== Dmel\CG31205 FI17609p1 in Drosophila melanogaster [Q8IN51] ==

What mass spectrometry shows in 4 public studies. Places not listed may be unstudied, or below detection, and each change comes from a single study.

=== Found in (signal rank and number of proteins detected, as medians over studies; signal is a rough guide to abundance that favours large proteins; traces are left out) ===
- head	no. 2800 of 5500 (2 studies, 2000 to 3500)

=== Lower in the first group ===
- whole Drosophila melanogaster flies | germ-free vs conventionally reared | 4-fold (n=3)

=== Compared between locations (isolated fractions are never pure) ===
- Drosophila melanogaster | jump muscle vs flight muscle | 2.4-fold higher (n=2)